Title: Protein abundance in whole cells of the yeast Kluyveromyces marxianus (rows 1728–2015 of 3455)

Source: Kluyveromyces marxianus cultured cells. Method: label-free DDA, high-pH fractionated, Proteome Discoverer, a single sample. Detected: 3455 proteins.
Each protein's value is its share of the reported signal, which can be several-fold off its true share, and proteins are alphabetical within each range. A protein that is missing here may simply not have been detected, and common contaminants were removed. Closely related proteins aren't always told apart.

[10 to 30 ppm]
Phosphoribosylglycinamide formyltransferase (ADE8); Protein AFG1 (AFG1); Uncharacterized protein YHR199C (AIM18); Uncharacterized protein YDR063W (AIM7); Serine/threonine-protein kinase ppk29 (AKL1); Aquaporin-2 (AQY1); Actin-related protein 2/3 complex subunit 3 (ARC18); N-terminal acetyltransferase A complex catalytic subunit ARD1 (ARD1); Actin-related protein 5 (ARP5); Actin-related protein 8 (ARP8); L-asparaginase 1 (ASP1); Autophagy-related protein 27 (ATG27); Protein BFR2 (BFR2); Inhibitory regulator protein BUD2/CLA2 (BUD2); Bud site selection protein 20 (BUD20); Bud site selection protein 27 (BUD27); Serine/threonine-protein kinase BUD32 (BUD32); Serine/threonine-protein kinase BUR1 (BUR1); Uncharacterized protein YGR277C (CAB4); Dephospho-CoA kinase CAB5 (CAB5); Regulatory protein CAT8 (CAT8); tRNA nucleotidyltransferase (CCA1); Protein CCC1 (CCC1); Copper-transporting ATPase (CCC2).
Superoxide dismutase 1 copper chaperone (CCS1); Cell division control protein 24 (CDC24); Cell division control protein 31 (CDC31); Cell division control protein 50 (CDC50); Thymidylate kinase (CDC8); ABC_PDR_domain2 (CDR4); Chitin synthase 1 (CHS1); Casein kinase II subunit beta (CKB1); Casein kinase II subunit beta (CKB2); Cyclin-dependent kinases regulatory subunit (CKS1); COX assembly mitochondrial protein (CMC1); Uncharacterized protein YMR244C-A (coa6); Actin-depolymerizing factor 1 (COF1); Conserved oligomeric Golgi complex subunit 3 (COG3); Conserved oligomeric Golgi complex subunit 5 (COG5); Protein ABC1 (COQ8); CtaG_Cox11 super family (COX11); Peptidyl-prolyl cis-trans isomerase (CPR5); ATP-dependent RNA helicase DBP6 (DBP6); Diphosphoinositol polyphosphate phosphohydrolase DDP1 (DDP1); tRNA pseudouridine synthase 3 (DEG1); Putative phosphoglycerate mutase DET1 (DET1); Dihydrofolate reductase (DFR1); D-lactate dehydrogenase [cytochrome] (DLD1).
Phospholipid-transporting ATPase (DNF3); Protein DOM34 homolog (DOM34); tRNA-dihydrouridine synthase 1 (DUS1); Chromatin modification-related protein EAF3 (EAF3); Probable ATP-dependent RNA helicase DHR1 (ECM16); rRNA-processing protein EFG1 (EFG1); Transcription elongation factor 1 homolog (ELF1); Thioredoxin domain-containing protein (EPS1); C-4 methylsterol oxidase (ERG25); 3-keto-steroid reductase (ERG27); Ergosterol biosynthetic protein 28 (ERG28); Pre-rRNA-processing protein ESF2 (ESF2); Exocyst complex protein EXO70 (EXO70); 1-phosphatidylinositol-3-phosphate 5-kinase FAB1 (FAB1); Factor arrest protein 8 (FAR8); RNA polymerase II subunit A C-terminal domain phosphatase (FCP1); Flap endonuclease 1 (FEN1); Putative redox protein FMP46 (FMP46); GPI transamidase component GAA1 (GAA1); Galactose/lactose metabolism regulatory protein GAL80 (GAL80); SNF1 protein kinase subunit beta-3 (GAL83); Prefoldin subunit 2 (GIM4); Prefoldin alpha subunit (GIM5); Protein GLC8 (GLC8).
Glucosamine 6-phosphate N-acetyltransferase (GNA1); Glucose N-acetyltransferase 1-A (GNT1-A); GPI transamidase component GPI16 (GPI16); GRASP65 homolog protein 1 (GRH1); UPF0082 protein YGR021W (HAH1); Histone acetyltransferase type B catalytic subunit (HAT1); Histone acetyltransferase type B subunit 2 (HAT2); Hsp90 co-chaperone HCH1 (HCH1); Histone deacetylase (HDA1); Uroporphyrinogen-III synthase (HEM4); Probable transcription factor HMS1 (HMS1); Histone deacetylase HOS3 (HOS3); Hypoxanthine-guanine phosphoribosyltransferase (HPT1); Casein kinase I homolog HRR25 (HRR25); DNA mismatch repair protein HSM3 (HSM3); Uncharacterized protein (hyuA); Sugar utilization regulatory protein IMP2 (IMP2'); ISWI one complex protein 3 (IOC3); Uncharacterized protein YEL001C (IRC22); Iron sulfur assembly-related protein (ISA1); Isoleucyl-tRNA synthetase (ISM1); Protein JSN1 (JSN1); Carboxypeptidase (KEX1); Serine/threonine-protein kinase KIN28 (KIN28).
DnaQ_like_exo super family (KLMA_10056); Protein PSP1 (KLMA_10076); Uncharacterized protein YLR287C (KLMA_10218); RRM (KLMA_10318); Bud site selection protein 21 (KLMA_10405); Uncharacterized protein conserved in bacteria (KLMA_10517); Uncharacterized protein (KLMA_10584); GAL4 (KLMA_10696); DNA polymerase delta subunit 3 (KLMA_10716); Uncharacterized protein (KLMA_20014); SIR4_SID domain-containing protein (KLMA_20163); Uncharacterized protein (KLMA_20287); HD domain-containing protein YBR242W (KLMA_20404); KpsF-like protein (KLMA_20548); Uncharacterized protein YJR003C (KLMA_20685); MTP18 super family (KLMA_20793); Replication factor C subunit 1 (KLMA_20802); Uncharacterized protein YLL007C (KLMA_30230); Altered inheritance of mitochondria protein 24, mitochondrial (KLMA_30438); Uncharacterized mitochondrial carrier YFR045W (KLMA_30696); Ankyrin repeat-containing protein YGL242C (KLMA_30704); Putative cysteine synthase (KLMA_40047); Uncharacterized protein YDR132C (KLMA_40172); Uncharacterized protein (KLMA_40314).
Uncharacterized protein YER077C (KLMA_40408); Histone H2A.Z-specific chaperone CHZ1 (KLMA_40615); THO complex subunit MFT1 (KLMA_50171); Uncharacterized protein YIR003W (KLMA_50372); V0 assembly protein 1 (KLMA_50448); DNA-directed RNA polymerase I subunit RPA14 (KLMA_50502); UPF0661 TPR repeat-containing protein YDR161W (KLMA_50508); Golgin IMH1 (KLMA_50617); LIM domain and RING finger protein YDR266C (KLMA_60092); Uncharacterized protein YIR024C (KLMA_60154); Uncharacterized hydrolase YKL033W-A (KLMA_60319); Uncharacterized protein YGL082W (KLMA_60366); Uncharacterized protein YDL183C (KLMA_60496); Uncharacterized protein YMR178W (KLMA_70226); PWWP domain-containing protein YLR455W (KLMA_70277); Uncharacterized oxidoreductase YGL039W (KLMA_80004); Dipeptidase (KLMA_80013); Putative zinc metalloproteinase YIL108W (KLMA_80154); Protein KRI1 (KRI1); Mitogen-activated protein kinase (KSS1); Sphingosine N-acyltransferase LAG1 (LAG1); Alkylphosphocholine resistance protein LEM3 (LEM3); Vacuolar protein sorting-associated protein 66 (LOA1); 60S ribosomal subunit assembly/export protein LOC1 (LOC1).
Exportin-T (LOS1); Sm_like super family (LSM7); N-terminal acetyltransferase C complex subunit MAK10 (MAK10); Mitochondrial substrate carrier family protein L (mcfL); Mitochondrial clpX-like chaperone MCX1 (MCX1); Mitochondrial distribution and morphology protein 35 (MDM35); Ammonium transporter (MEP3); Maintenance of mitochondrial morphology protein 1 (MMM1); Ubiquitin-conjugating enzyme variant MMS2 (MMS2); Mitochondrial metal transporter 1 (MMT1); ATP-dependent RNA helicase MRH4 (MRH4); 54S ribosomal protein L27 (MRPL27); 54S ribosomal protein L36 (MRPL36); Uncharacterized protein (MRPL44); Uncharacterized protein (MSC3); DNA mismatch repair protein MSH2 (MSH2); Nuclear polyadenylated RNA-binding protein 3 (NAB3); Nuclear control of ATPase protein 2 (NCA2); NifU-like protein (NFU1); Chromatin-remodeling complexes subunit NGG1 (NGG1); RRM (NGR1); Pro-apoptotic serine protease NMA111 (NMA111); Pumilio domain-containing protein YJL010C (NOP9); Chromatin structure-remodeling complex subunit RSC7 (NPL6).
Stress response protein NST1 (NST1); Trehalase (NTH1); Endonuclease (NUC1); Nuclear pore complex subunit (NUP49); Uncharacterized protein DDB_G0271670 (NUP60); Probable undecaprenyl pyrophosphate synthetase (NUS1); Mediator of RNA polymerase II transcription subunit 5 (NUT1); Gamma-synuclein (Chain 1-127) (O76070ups); Mitochondrial metalloendopeptidase OMA1 (OMA1); Origin recognition complex subunit 1 (ORC1); Platelet-derived growth factor B chain (Chain 82-190) (P01127ups); Prefoldin subunit 3 (PAC10); Serine/threonine-protein kinase ste20 (PBS2); UPF0121 membrane protein YLR064W (PER33); Peroxisomal membrane protein PEX30 (PEX30); Mediator of RNA polymerase II transcription subunit 3 (PGD1); CDP-diacylglycerol--inositol 3-phosphatidyltransferase (PIS1); Phosducin-like protein 2 (PLP2); DNA polymerase alpha subunit B (POL12); DNA polymerase V (POL5); Serine/threonine-protein phosphatase (PPH21); SCP super family (PRY2); Probable serine/threonine-protein kinase YAL017W (PSK1); Pumilio homology domain family member 4 (PUF4).
tRNA pseudouridine synthase 4 (PUS4); DNA repair protein RAD51 homolog (RAD51); 5'-3' exoribonuclease (RAT1); RNA polymerase II-associated protein RBA50 (RBA50); Tubulin-specific chaperone A (RBL2); HIG1 domain-containing protein YML030W (RCF1); Alkyl transferase (RER2); Oligoribonuclease (REX2); Ribosome biogenesis ATPase RIX7 (RIX7); Glucosidase 2 subunit alpha (ROT2); DNA-directed RNA polymerases I (RPB5); DNA-directed RNA polymerases I, II, and III subunit RPABC3 (RPB8); RNA polymerase III subunit C3 (RPC82); Histone deacetylase (RPD3); Ribosome production factor 1 (RPF1); 54S ribosomal protein L7 (rplE); Ribosomal RNA-processing protein 1 (RRP1); Exosome complex component RRP4 (RRP4); Exosome complex exonuclease RRP6 (RRP6); Ribosome biogenesis regulatory protein (RRS1); Ras-related protein RSR1 (RSR1); Probable serine/threonine-protein kinase YDL025C (RTK1); Serine/threonine-protein phosphatase 2A 56 kDa regulatory subunit (RTS1); Regulator of Ty1 transposition (RTT103).
GRIP domain-containing protein RUD3 (RUD3); Uncharacterized protein (RUP1); Sorting assembly machinery 35 kDa subunit (SAM35); Sorting assembly machinery 50 kDa subunit (SAM50); SIT4-associating protein SAP155 (SAP155); Non-specific serine/threonine protein kinase (SCH9); Putative guanine nucleotide-exchange factor SED4 (SEC12); Protein transport protein SEC39 (SEC39); Exocyst complex component SEC6 (SEC6); Putative transcription factor SEF1 (SEF1); Protein SFK1 (SFK1); Protein transport protein SFT2 (SFT2); Protein SSU81 (SHO1); SURF1-like protein (SHY1); SIR4-interacting protein SIF2 (SIF2); Septation protein SUN4 (SIM1); NAD-dependent histone deacetylase SIR2 (SIR2); PH-like super family protein (SKG3); Exosome complex component SKI6 (SKI6); HSF_DNA-bind super family (SKN7); Sigma-like sequence protein 1 (SLS1); Small nuclear ribonucleoprotein Sm D1 (SMD1); Sporulation-specific mitogen-activated protein kinase SMK1 (SMK1); tRNA-dihydrouridine synthase 2 (SMM1).
Non-specific serine/threonine protein kinase (SNF1); SWI/SNF chromatin-remodeling complex subunit SNF5 (SNF5); HSP70 co-chaperone SNL1 (SNL1); MAP kinase kinase kinase (SSK2); Ste11p: Ser/Thr protein kinase (STE11); Protein STE12 (STE12); Non-specific serine/threonine protein kinase (STE20); Protein STE50 (STE50); Sphingolipid C4-hydroxylase SUR2 (SUR2); SWI/SNF chromatin-remodeling complex subunit SWI1 (SWI1); Transcription initiation factor TFIID subunit 4 (TAF4); Transcription initiation factor IIE subunit alpha (TFA1); Transcription factor tau 95 kDa subunit (TFC1); Transcription initiation factor IIF subunit beta (TFG2); PKHD-type hydroxylase TPA1 (TPA1); Uncharacterized MFS-type transporter C530.15c (TPO4); tRNA ligase (TRL1); tRNA (Guanine-N(1)-)-methyltransferase (TRM10); tRNA guanosine-2'-O-methyltransferase TRM11 (TRM11); tRNA (Uracil-5-)-methyltransferase (TRM2); Ribosome biogenesis protein TSR3 (TSR3); Transmembrane E3 ubiquitin-protein ligase 1 (TUL1); Prephenate dehydrogenase (TYR1); Ubiquitin fusion degradation protein 1 (UFD1).
Ubiquitin conjugation factor E4 (UFD2); 4-aminobutyrate aminotransferase (UGA1); Mitochondrial fusion and transport protein UGO1 (UGO1); Nucleolar pre-ribosomal-associated protein 1 (URB1); Nucleolar pre-ribosomal-associated protein 2 (URB2); Uridine kinase (URK1); U3 small nucleolar RNA-associated protein 11 (UTP11); U3 small nucleolar RNA-associated protein 6 (UTP6); U3 small nucleolar RNA-associated protein 7 (UTP7); U3 small nucleolar RNA-associated protein 8 (UTP8); Enolase-phosphatase E1 (UTR4); Mannan polymerase I complex VAN1 subunit (VAN1); Vacuolar protein sorting-associated protein 21 (VPS21); Vacuolar protein-sorting-associated protein 24 (VPS24); Vacuolar protein sorting-associated protein 35 (VPS35); Vacuolar protein sorting-associated protein 45 (VPS45); Vacuolar protein sorting-associated protein 55 (VPS55); Vacuolar protein sorting-associated protein 70 (VPS70); Protein AF-9 homolog (YAF9); Serine hydrolase YJU3 (YJU3); Prefoldin subunit 6 (YKE2); Phosphorelay intermediate protein YPD1 (YPD1); Ribosome biogenesis protein YTM1 (YTM1); DNL zinc finger domain-containing protein (ZIM17).